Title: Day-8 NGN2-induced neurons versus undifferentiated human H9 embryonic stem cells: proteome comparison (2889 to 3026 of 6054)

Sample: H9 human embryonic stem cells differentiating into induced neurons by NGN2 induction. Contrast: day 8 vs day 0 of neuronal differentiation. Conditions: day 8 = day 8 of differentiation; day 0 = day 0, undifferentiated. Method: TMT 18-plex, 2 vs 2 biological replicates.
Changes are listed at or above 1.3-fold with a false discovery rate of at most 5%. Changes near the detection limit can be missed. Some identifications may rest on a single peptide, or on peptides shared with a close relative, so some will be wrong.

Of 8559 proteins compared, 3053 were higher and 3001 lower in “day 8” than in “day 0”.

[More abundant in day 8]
DGKA (Diacylglycerol kinase alpha): 2.1-fold; WWOX (WW domain-containing oxidoreductase): 2.1-fold; KGD4 (Alpha-ketoglutarate dehydrogenase component 4): 2.1-fold; ABHD3 (Phospholipase ABHD3): 2.1-fold; NIT2 (Omega-amidase NIT2): 2.1-fold; PLXNA1 (Plexin-A1): 2.1-fold; VPS35L (VPS35 endosomal protein-sorting factor-like): 2.1-fold; GPALPP1 (GPALPP motifs-containing protein 1): 2.1-fold; E7EVH7 (readthrough, Kinesin light chain): 2.1-fold; OSGEPL1 (tRNA N6-adenosine threonylcarbamoyltransferase, mitochondrial): 2.1-fold; SEPTIN6 (Septin-6): 2.1-fold; GPATCH11 (G patch domain-containing protein 11): 2.1-fold; SPNS1 (Protein spinster homolog 1): 2.1-fold; PPT2 (Lysosomal thioesterase PPT2): 2.1-fold; KIF5B (Kinesin-1 heavy chain): 2.1-fold.
NECAP1 (Adaptin ear-binding coat-associated protein 1): 2.1-fold; RPS6KA2 (Ribosomal protein S6 kinase alpha-2): 2.1-fold; GSK3B (Glycogen synthase kinase-3 beta): 2.1-fold; FAM20C (Extracellular serine/threonine protein kinase FAM20C): 2.1-fold; ATP1A4 (Sodium/potassium-transporting ATPase subunit alpha-4): 2.1-fold; KDM4C (Lysine-specific demethylase 4C): 2.1-fold; RAB2B (Ras-related protein Rab-2B): 2.1-fold; HSDL1 (Inactive hydroxysteroid dehydrogenase-like protein 1): 2.1-fold; MINDY3 (Ubiquitin carboxyl-terminal hydrolase MINDY-3): 2.1-fold; HABP4 (Intracellular hyaluronan-binding protein 4): 2.1-fold; MEGF8 (Multiple epidermal growth factor-like domains protein 8): 2.1-fold; HGS (Hepatocyte growth factor-regulated tyrosine kinase substrate): 2.1-fold; TST (Thiosulfate sulfurtransferase): 2.1-fold; DLGAP3 (Disks large-associated protein 3): 2.1-fold; DENND5A (DENN domain-containing protein 5A): 2.1-fold.
PEX5 (Peroxisomal targeting signal 1 receptor): 2.1-fold; PKM (Pyruvate kinase PKM): 2.1-fold; KDM4B (Lysine-specific demethylase 4B): 2.1-fold; MMAB (Corrinoid adenosyltransferase MMAB): 2.1-fold; KLC2 (Kinesin light chain 2): 2.1-fold; BCAT2 (Branched-chain-amino-acid aminotransferase, mitochondrial): 2.1-fold; SLC25A53 (Solute carrier family 25 member 53): 2.1-fold; RUSF1 (RUS family member 1): 2.1-fold; FBLN2 (Fibulin-2): 2.1-fold; NEDD4 (E3 ubiquitin-protein ligase NEDD4): 2.1-fold; FAM177A1 (Protein FAM177A1): 2.1-fold; REEP3 (Receptor expression-enhancing protein 3): 2.1-fold; RUFY2 (RUN and FYVE domain-containing protein 2): 2.1-fold; ZC2HC1A (Zinc finger C2HC domain-containing protein 1A): 2.1-fold; USE1 (Vesicle transport protein USE1): 2.1-fold.
PARP4 (Protein mono-ADP-ribosyltransferase PARP4): 2.1-fold; GPC6 (Glypican-6): 2.1-fold; COX6B1 (Cytochrome c oxidase subunit 6B1): 2.1-fold; ITGA4 (Integrin alpha-4): 2.1-fold; BRMS1L (Breast cancer metastasis-suppressor 1-like protein): 2.1-fold; GXYLT1 (Glucoside xylosyltransferase 1): 2.1-fold; NRP2 (Neuropilin-2): 2.1-fold; CUL7 (Cullin-7): 2.1-fold; TSEN34 (tRNA-splicing endonuclease subunit Sen34): 2.1-fold; MEX3C (RNA-binding E3 ubiquitin-protein ligase MEX3C): 2.1-fold; LRCH4 (Leucine-rich repeat and calponin homology domain-containing protein 4): 2.1-fold; RNFT1 (E3 ubiquitin-protein ligase RNFT1): 2.1-fold; GDAP2 (Ganglioside-induced differentiation-associated protein 2): 2.1-fold; NFKB2 (Nuclear factor NF-kappa-B p100 subunit): 2.1-fold; SLC38A10 (Solute carrier family 38 member 10): 2.1-fold.
AGFG2 (Arf-GAP domain and FG repeat-containing protein 2): 2.1-fold; NEK9 (Serine/threonine-protein kinase Nek9): 2.1-fold; GSTM1 (Glutathione S-transferase Mu 1): 2.1-fold; ANGPTL2 (Angiopoietin-related protein 2): 2.1-fold; DCTN2 (Dynactin subunit 2): 2.1-fold; IFT27 (Intraflagellar transport protein 27 homolog): 2.1-fold; ROGDI (Protein rogdi homolog): 2.1-fold; DGKD (Diacylglycerol kinase delta): 2.1-fold; CCDC88A (Girdin): 2.1-fold.

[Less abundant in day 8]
RPL18 (Large ribosomal subunit protein eL18): 2-fold; RPL31 (Large ribosomal subunit protein eL31): 2-fold; RPAP2 (Putative RNA polymerase II subunit B1 CTD phosphatase RPAP2): 2-fold; TNPO3 (Transportin-3): 2-fold; CDC14B (Dual specificity protein phosphatase CDC14B): 2-fold; BCCIP (BRCA2 and CDKN1A-interacting protein): 2-fold; MCMBP (Mini-chromosome maintenance complex-binding protein): 2-fold; ADD3 (Gamma-adducin): 2-fold; S100PBP (S100P-binding protein): 2-fold; RPS4X (Small ribosomal subunit protein eS4, X isoform): 2-fold; CASP3 (Caspase-3): 2-fold; MLLT1 (Protein ENL): 2-fold.
TWNK (Twinkle mtDNA helicase): 2-fold; RBBP6 (E3 ubiquitin-protein ligase RBBP6): 2-fold; KCTD3 (BTB/POZ domain-containing protein KCTD3): 2-fold; AP3D1 (AP-3 complex subunit delta-1): 2-fold; PJA1 (E3 ubiquitin-protein ligase Praja-1): 2-fold; STYX (Serine/threonine/tyrosine-interacting protein): 2-fold; SLC4A8 (Electroneutral sodium bicarbonate exchanger 1): 2-fold; CC2D1B (Coiled-coil and C2 domain-containing protein 1B): 2-fold; FRG1 (Protein FRG1): 2-fold; CDC37L1 (Hsp90 co-chaperone Cdc37-like 1): 2-fold; RANBP6 (Ran-binding protein 6): 2-fold; EHD3 (EH domain-containing protein 3): 2-fold.
BUD13 (BUD13 homolog): 2-fold; FAM199X (Protein FAM199X): 2-fold; TMEM59L (Transmembrane protein 59-like): 2-fold; TMEM161A (Transmembrane protein 161A): 2-fold; GEMIN6 (Gem-associated protein 6): 2-fold; HAUS1 (HAUS augmin-like complex subunit 1): 2-fold; FASTKD2 (FAST kinase domain-containing protein 2, mitochondrial): 2-fold; LNX2 (Ligand of Numb protein X 2): 2-fold; HDAC10 (Polyamine deacetylase HDAC10): 2-fold; METAP1 (Methionine aminopeptidase 1): 2-fold; MAZ (Myc-associated zinc finger protein): 2-fold; PLA2G4A (Cytosolic phospholipase A2): 2-fold.
GABRA3 (Gamma-aminobutyric acid receptor subunit alpha-3): 2-fold; DALRD3 (DALR anticodon-binding domain-containing protein 3): 2-fold; MTHFD1L (Monofunctional C1-tetrahydrofolate synthase, mitochondrial): 2-fold; ANK1 (Ankyrin-1): 2-fold; EEF1B2 (Elongation factor 1-beta): 2-fold; PGAM5 (Serine/threonine-protein phosphatase PGAM5, mitochondrial): 2-fold; ETF1 (Eukaryotic peptide chain release factor subunit 1): 2-fold; N4BP2 (NEDD4-binding protein 2): 2-fold; CDK12 (Cyclin-dependent kinase 12): 2-fold; SMPD4 (Sphingomyelin phosphodiesterase 4): 2-fold; STAT3 (Signal transducer and activator of transcription 3): 2-fold; CMTM8 (CKLF-like MARVEL transmembrane domain-containing protein 8): 2-fold.
RPS17 (Small ribosomal subunit protein eS17): 2-fold; RPS10 (Small ribosomal subunit protein eS10): 2-fold; SLC35F2 (Solute carrier family 35 member F2): 2-fold; RPS11 (Small ribosomal subunit protein uS17): 2-fold; PPP1CC (Serine/threonine-protein phosphatase PP1-gamma catalytic subunit): 2-fold; LGR4 (Leucine-rich repeat-containing G-protein coupled receptor 4): 2-fold; NAA16 (N-alpha-acetyltransferase 16, NatA auxiliary subunit): 2-fold; CCDC152 (Coiled-coil domain-containing protein 152): 2-fold; TOP1 (DNA topoisomerase 1): 2-fold; CARD10 (Caspase recruitment domain-containing protein 10): 2-fold; SPTY2D1 (Protein SPT2 homolog): 2-fold; EIF4G1 (Eukaryotic translation initiation factor 4 gamma 1): 2-fold.
FBXO30 (F-box only protein 30): 2-fold; ALG8 (Dolichyl pyrophosphate Glc1Man9GlcNAc2 alpha-1,3-glucosyltransferase): 2-fold; PAICS (Bifunctional phosphoribosylaminoimidazole carboxylase/phosphoribosylaminoimidazole succinocarboxamide synthetase): 2-fold; SHQ1 (Protein SHQ1 homolog): 2-fold; CEMIP2 (Cell surface hyaluronidase CEMIP2): 2-fold; SMC3 (Structural maintenance of chromosomes protein 3): 2-fold; AP1S3 (AP-1 complex subunit sigma-3): 2-fold; RPL4 (Large ribosomal subunit protein uL4): 2-fold; ARFIP2 (Arfaptin-2): 2-fold.